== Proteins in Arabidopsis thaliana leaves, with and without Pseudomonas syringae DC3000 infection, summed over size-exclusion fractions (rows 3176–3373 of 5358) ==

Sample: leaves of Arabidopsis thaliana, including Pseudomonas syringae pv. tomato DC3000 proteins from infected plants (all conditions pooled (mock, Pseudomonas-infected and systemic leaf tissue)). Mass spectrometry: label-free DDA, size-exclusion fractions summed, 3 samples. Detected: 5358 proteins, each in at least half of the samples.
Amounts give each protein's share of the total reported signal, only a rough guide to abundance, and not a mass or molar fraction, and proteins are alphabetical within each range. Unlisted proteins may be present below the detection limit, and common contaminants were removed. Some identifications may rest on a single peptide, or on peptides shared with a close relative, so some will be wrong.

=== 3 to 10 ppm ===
Symbol	Name	Matched species
ADF5	Actin depolymerizing factor 5	Arabidopsis thaliana
AGD12	ADP-ribosylation factor GTPase-activating protein AGD12	Arabidopsis thaliana
AHB1	Anaerobic nitrite reductase AHB1	Arabidopsis thaliana
AK2	Aspartokinase 2, chloroplastic	Arabidopsis thaliana
algC	Phosphomannomutase/phosphoglucomutase	Pseudomonas syringae
algF	Alginate biosynthesis protein AlgF	Pseudomonas syringae
aspA	Aspartate ammonia-lyase	Pseudomonas syringae
At1g22660	Polynucleotide adenylyltransferase family protein	Arabidopsis thaliana
At1g24160	F3I6.9 protein	Arabidopsis thaliana
At1g26761	Arabinanase/levansucrase/invertase	Arabidopsis thaliana
At1g35340	ATP-dependent protease La (LON) domain protein	Arabidopsis thaliana
At1g44770	Elongation factor	Arabidopsis thaliana
At1g45150	Alpha-1,6-mannosyl-glycoprotein 2-beta-N-acetylglucosaminyltransferase	Arabidopsis thaliana
At1g59710	Actin cross-linking protein (DUF569)	Arabidopsis thaliana
At1g61900	Uncharacterized GPI-anchored protein At1g61900	Arabidopsis thaliana
At1g78860	EP1-like glycoprotein 4	Arabidopsis thaliana
At2g24280	Alpha/beta-Hydrolases superfamily protein	Arabidopsis thaliana
At2g31350	Hydroxyacylglutathione hydrolase 2, mitochondrial	Arabidopsis thaliana
At2g32600	At2g32600/T26B15.16	Arabidopsis thaliana
At2g39360	Probable receptor-like protein kinase At2g39360	Arabidopsis thaliana
At2g40860	Protein kinase family protein / protein phosphatase 2C (PP2C) family protein	Arabidopsis thaliana
At2g43180	Phosphoenolpyruvate carboxylase family protein	Arabidopsis thaliana
At3g01850	Ribulose-phosphate 3-epimerase	Arabidopsis thaliana
At3g01920	Threonylcarbamoyl-AMP synthase	Arabidopsis thaliana
At3g04490	Exportin-4	Arabidopsis thaliana
At3g05180	GDSL esterase/lipase At3g05180	Arabidopsis thaliana
At3g07690	Glycerol-3-phosphate dehydrogenase [NAD(+)] At3g07690, cytosolic	Arabidopsis thaliana
At3g08947	ARM repeat superfamily protein	Arabidopsis thaliana
At3g08960	ARM repeat superfamily protein	Arabidopsis thaliana
At3g16760	At3g16760	Arabidopsis thaliana
At3g22980	Elongation factor-like 1	Arabidopsis thaliana
At3g53390	Transducin/WD40 repeat-like superfamily protein	Arabidopsis thaliana
At3g57790	Pectin lyase-like superfamily protein	Arabidopsis thaliana
At4g00520	Acyl-CoA thioesterase family protein	Arabidopsis thaliana
At4g01130	GDSL esterase/lipase At4g01130	Arabidopsis thaliana
At4g19150	Ankyrin repeat family protein	Arabidopsis thaliana
At4g27130	Protein translation factor SUI1 homolog 1	Arabidopsis thaliana
At4g33540	Metallo-beta-lactamase family protein	Arabidopsis thaliana
At4g39420	Spatacsin carboxy-terminus protein	Arabidopsis thaliana
At5g01210	AT5g01210/F7J8_190	Arabidopsis thaliana
At5g03360	Cysteine/histidine-rich C1 domain protein	Arabidopsis thaliana
At5g09620	Octicosapeptide/Phox/Bem1p family protein	Arabidopsis thaliana
At5g14170	SWI/SNF complex component SNF12 homolog	Arabidopsis thaliana
At5g16590	Probable inactive receptor kinase At5g16590	Arabidopsis thaliana
At5g19050	Alpha/beta-Hydrolases superfamily protein	Arabidopsis thaliana
At5g38890	At5g38890	Arabidopsis thaliana
At5g38980	At5g38980	Arabidopsis thaliana
At5g41330	BTB/POZ domain-containing protein At5g41330	Arabidopsis thaliana
At5g44410	Berberine bridge enzyme-like 27	Arabidopsis thaliana
At5g45490	Probable disease resistance protein At5g45490	Arabidopsis thaliana
At5g56590	Glucan endo-1,3-beta-glucosidase 13	Arabidopsis thaliana
At5g66150	Alpha-mannosidase	Arabidopsis thaliana
At5g67130	PI-PLC X domain-containing protein At5g67130	Arabidopsis thaliana
ATEH2	Calcium-binding EF hand family protein	Arabidopsis thaliana
B'BETA	Serine/threonine protein phosphatase 2A 57 kDa regulatory subunit B' beta isoform	Arabidopsis thaliana
BCA3	Beta carbonic anhydrase 3	Arabidopsis thaliana
BCAT2	Branched-chain-amino-acid aminotransferase 2, chloroplastic	Arabidopsis thaliana
BETAC-AD	Beta-adaptin-like protein C	Arabidopsis thaliana
BGAL15	Beta-galactosidase 15	Arabidopsis thaliana
CAR7	Protein C2-DOMAIN ABA-RELATED 7	Arabidopsis thaliana
CBP20	Nuclear cap-binding protein subunit 2	Arabidopsis thaliana
CELLULOSE SYNTHASE LIKE B5	4a-hydroxytetrahydrobiopterin dehydratase	Arabidopsis thaliana
CID4	CTC-interacting domain 4	Arabidopsis thaliana
CIPK26	CBL-interacting serine/threonine-protein kinase 26	Arabidopsis thaliana
clpX	ATP-dependent Clp protease ATP-binding subunit ClpX	Pseudomonas syringae
CPK6	Calcium-dependent protein kinase 6	Arabidopsis thaliana
CPSF100	Cleavage and polyadenylation specificity factor subunit 2	Arabidopsis thaliana
CRK10	Cysteine-rich receptor-like protein kinase 10	Arabidopsis thaliana
CRR9	At4g21445	Arabidopsis thaliana
CUL1	Cullin-1	Arabidopsis thaliana
CUL4	Cullin-4	Arabidopsis thaliana
CYCLASE2	Cyclase-like protein 2	Arabidopsis thaliana
cysH	Adenosine 5'-phosphosulfate reductase	Pseudomonas syringae
DEG7	DegP protease 7	Arabidopsis thaliana
DL4005W	Dynein light chain	Arabidopsis thaliana
DL4170C	glucan endo-1,3-beta-D-glucosidase	Arabidopsis thaliana
DL4195C	2-oxoglutarate (2OG) and Fe(II)-dependent oxygenase superfamily protein	Arabidopsis thaliana
ECT5	YTH domain-containing family protein	Arabidopsis thaliana
EMB2421	FAD/NAD(P)-binding oxidoreductase family protein	Arabidopsis thaliana
EMB2785	Elongation factor family protein	Arabidopsis thaliana
ENODL1	Early nodulin-like protein 1	Arabidopsis thaliana
ERD14	Dehydrin ERD14	Arabidopsis thaliana
etfA-2	Electron transfer flavoprotein subunit alpha	Pseudomonas syringae
F17J6.9	Lysine decarboxylase family protein	Arabidopsis thaliana
fabA	3-hydroxydecanoyl-[acyl-carrier-protein] dehydratase	Pseudomonas syringae
fabB	3-oxoacyl-[acyl-carrier-protein] synthase 1	Pseudomonas syringae
fahA	fumarylacetoacetase	Pseudomonas syringae
ftsA	Cell division protein FtsA	Pseudomonas syringae
gatB	Aspartyl/glutamyl-tRNA(Asn/Gln) amidotransferase subunit B	Pseudomonas syringae
GGT3	Glutathione hydrolase 3	Arabidopsis thaliana
glgE	Alpha-1,4-glucan:maltose-1-phosphate maltosyltransferase	Pseudomonas syringae
glgP	Alpha-1,4 glucan phosphorylase	Pseudomonas syringae
glgX	Glycogen operon protein GlgX	Pseudomonas syringae
glpK	Glycerol kinase	Pseudomonas syringae
gpmI	2,3-bisphosphoglycerate-independent phosphoglycerate mutase	Pseudomonas syringae
greA	Transcription elongation factor GreA	Pseudomonas syringae
GSTF12	Glutathione S-transferase F12	Arabidopsis thaliana
guaA	GMP synthase [glutamine-hydrolyzing]	Pseudomonas syringae
HGPT	Hypoxanthine phosphoribosyltransferase	Arabidopsis thaliana
HIPL1	HIPL1 protein	Arabidopsis thaliana
HNL	Alpha-hydroxynitrile lyase	Arabidopsis thaliana
HON4	At3g18035	Arabidopsis thaliana
HPR3	Glyoxylate/hydroxypyruvate reductase HPR3	Arabidopsis thaliana
HSP90-1	Heat shock protein 90-1	Arabidopsis thaliana
HUB2	E3 ubiquitin protein ligase	Arabidopsis thaliana
HXK1	Hexokinase-1	Arabidopsis thaliana
IPK	Isopentenyl phosphate kinase	Arabidopsis thaliana
ISA2	Isoamylase 2, chloroplastic	Arabidopsis thaliana
KAT1	3-ketoacyl-CoA thiolase 1, peroxisomal	Arabidopsis thaliana
katB	Catalase	Pseudomonas syringae
LECRK41	L-type lectin-domain containing receptor kinase IV.1	Arabidopsis thaliana
LIP1	Lipoyl synthase, mitochondrial	Arabidopsis thaliana
LRX3	Leucine-rich repeat extensin-like protein 3	Arabidopsis thaliana
LRX4	Leucine-rich repeat extensin-like protein 4	Arabidopsis thaliana
MAC9.6	Stress up-regulated Nod 19 protein	Arabidopsis thaliana
MAP70.1	Microtubule-associated protein 70-1	Arabidopsis thaliana
MES7	Methylesterase 7	Arabidopsis thaliana
MFDX2	Adrenodoxin-like protein 2, mitochondrial	Arabidopsis thaliana
mmsB	3-hydroxyisobutyrate dehydrogenase	Pseudomonas syringae
NCBP	Eukaryotic translation initiation factor NCBP	Arabidopsis thaliana
NEET	CDGSH iron-sulfur domain-containing protein NEET	Arabidopsis thaliana
NRP1	Nodulin-related protein 1	Arabidopsis thaliana
NTMC2T21	Calcium-dependent lipid-binding (CaLB domain) family protein	Arabidopsis thaliana
NUP160	Nuclear pore complex protein NUP160	Arabidopsis thaliana
NUP85	Nuclear pore complex protein NUP85	Arabidopsis thaliana
NUP98A	Nuclear pore complex protein NUP98A	Arabidopsis thaliana
ompR	DNA-binding response regulator OmpR	Pseudomonas syringae
P58IPK	DnaJ protein P58IPK homolog	Arabidopsis thaliana
PAC	Protein PALE CRESS, chloroplastic	Arabidopsis thaliana
PAI1	phosphoribosylanthranilate isomerase	Arabidopsis thaliana
PATROL1	Protein unc-13 homolog	Arabidopsis thaliana
PCO1	Plant cysteine oxidase 1	Arabidopsis thaliana
PERK1	Proline-rich receptor-like protein kinase PERK1	Arabidopsis thaliana
PFD5	Prefoldin subunit 5	Arabidopsis thaliana
PIP1B	AT2G45960 protein	Arabidopsis thaliana
PNG1	Peptide-N(4)-(N-acetyl-beta-glucosaminyl)asparagine amidase	Arabidopsis thaliana
PPA3	Soluble inorganic pyrophosphatase 3	Arabidopsis thaliana
ppnP	Pyrimidine/purine nucleoside phosphorylase	Pseudomonas syringae
PSPTO_1072	Aminotransferase, DegT/DnrJ/EryC1/StrS family	Pseudomonas syringae
PSPTO_1343	Dipeptidase, putative	Pseudomonas syringae
PSPTO_1843	Aspartokinase	Pseudomonas syringae
PSPTO_2179	Mandelate racemase/muconate lactonizing enzyme family protein	Pseudomonas syringae
PSPTO_2373	Inosine/uridine-preferring nucleoside hydrolase	Pseudomonas syringae
PSPTO_3323	2,5-dioxovalerate dehydrogenase	Pseudomonas syringae
PSPTO_3708	FMN reductase, NADPH-dependent	Pseudomonas syringae
PSPTO_4516	Secreted protein	Pseudomonas syringae
PSPTO_4572	ornithine decarboxylase	Pseudomonas syringae
PSPTO_4906	ferroxidase	Pseudomonas syringae
PSPTO_5105	Methyltransferase type 11 domain-containing protein	Pseudomonas syringae
PSRP6	Large ribosomal subunit protein cL38	Arabidopsis thaliana
PUX2	Plant UBX domain-containing protein 2	Arabidopsis thaliana
PUX4	Plant UBX domain-containing protein 4	Arabidopsis thaliana
RAD23B	Ubiquitin receptor RAD23b	Arabidopsis thaliana
RBOHA	Respiratory burst oxidase homolog A	Arabidopsis thaliana
RBP47B	Polyadenylate-binding protein RBP47B	Arabidopsis thaliana
recA	Protein RecA	Pseudomonas syringae
rfbA	Glucose-1-phosphate thymidylyltransferase	Pseudomonas syringae
RLF	Cytochrome b5 domain-containing protein RLF	Arabidopsis thaliana
RLK902	Probable inactive receptor kinase RLK902	Arabidopsis thaliana
RNS2	Ribonuclease 2	Arabidopsis thaliana
RPL19B	Large ribosomal subunit protein eL19z	Arabidopsis thaliana
RPS26B	Small ribosomal subunit protein eS26z	Arabidopsis thaliana
RRP44A	Exosome complex exonuclease RRP44 homolog A	Arabidopsis thaliana
RST1	Protein RST1	Arabidopsis thaliana
S-ACP-DES1	Stearoyl-[acyl-carrier-protein] 9-desaturase 1, chloroplastic	Arabidopsis thaliana
SAG12	Senescence-specific cysteine protease SAG12	Arabidopsis thaliana
SAT5	Serine acetyltransferase 5	Arabidopsis thaliana
SH3P1	SH3 domain-containing protein 1	Arabidopsis thaliana
SK2	Shikimate kinase 2, chloroplastic	Arabidopsis thaliana
SKI2	DExH-box ATP-dependent RNA helicase DExH11	Arabidopsis thaliana
SKP1B	SKP1-like protein 1B	Arabidopsis thaliana
SPD1	Protein SEEDLING PLASTID DEVELOPMENT 1	Arabidopsis thaliana
SRF6	Protein STRUBBELIG-RECEPTOR FAMILY 6	Arabidopsis thaliana
SRP9	Signal recognition particle 9 kDa protein	Arabidopsis thaliana
SSU2	3-isopropylmalate dehydratase small subunit 2	Arabidopsis thaliana
T20N10_10	Ribosomal protein L1p/L10e family	Arabidopsis thaliana
T6D9_70	Hydrolase family protein / HAD-superfamily protein	Arabidopsis thaliana
TDX	TPR repeat-containing thioredoxin TDX	Arabidopsis thaliana
THO3	THO complex subunit 3	Arabidopsis thaliana
THY-1	Bifunctional dihydrofolate reductase-thymidylate synthase 1	Arabidopsis thaliana
TIF3K1	Eukaryotic translation initiation factor 3 subunit K	Arabidopsis thaliana
TMK3	Receptor-like kinase TMK3	Arabidopsis thaliana
TML	At5g57460	Arabidopsis thaliana
TNO1	Trans-Golgi network-localized SYP41-interacting protein 1	Arabidopsis thaliana
TPS6	Alpha,alpha-trehalose-phosphate synthase [UDP-forming] 6	Arabidopsis thaliana
TRM82	tRNA (guanine-N(7)-)-methyltransferase non-catalytic subunit	Arabidopsis thaliana
TTG1	Protein TRANSPARENT TESTA GLABRA 1	Arabidopsis thaliana
TUBG2	Tubulin gamma-2 chain	Arabidopsis thaliana
UGE4	UDP-glucose 4-epimerase 4	Arabidopsis thaliana
UGT73B2	UDP-glucosyl transferase 73B2	Arabidopsis thaliana
UGT75C1	UDP-glycosyltransferase 75C1	Arabidopsis thaliana
UGT85A5	UDP-glycosyltransferase 85A5	Arabidopsis thaliana
URH2	Probable uridine nucleosidase 2	Arabidopsis thaliana
vacB	Ribonuclease R	Pseudomonas syringae
VPS26B	Vacuolar protein sorting 26B	Arabidopsis thaliana
WDR5A	COMPASS-like H3K4 histone methylase component WDR5A	Arabidopsis thaliana
XIW1	Serine-threonine kinase receptor-associated protein	Arabidopsis thaliana
zwf-1	Glucose-6-phosphate 1-dehydrogenase	Pseudomonas syringae